**Hordeum vulgare DNA helicase (A0A287FYF3)**

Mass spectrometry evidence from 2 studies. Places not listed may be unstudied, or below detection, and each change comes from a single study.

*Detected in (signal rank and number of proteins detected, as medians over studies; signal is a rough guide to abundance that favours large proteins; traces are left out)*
* root tip: rank 650 of 3900 (1 study)
* root: rank 1200 of 1900 (1 study)

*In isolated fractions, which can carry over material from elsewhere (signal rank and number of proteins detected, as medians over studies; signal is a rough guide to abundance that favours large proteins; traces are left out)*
* root tip, chromosomes: rank 570 of 3400 (1 study)
* root tip, chromosome-depleted fraction: rank 800 of 4200 (1 study)